## LEA-2 (Late-embryogenesis abundant protein 2), Glycine max

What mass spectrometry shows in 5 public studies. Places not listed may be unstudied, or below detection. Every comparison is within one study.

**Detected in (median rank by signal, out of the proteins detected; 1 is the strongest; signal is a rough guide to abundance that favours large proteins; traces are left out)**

- leaf — #1000 of 4500 (2 studies, 970 to 1100)
- root — #1300 of 5500 (1 study)
- seed — #1500 of 3500 (1 study)
- alternative protein food — #2300 of 4300 (1 study)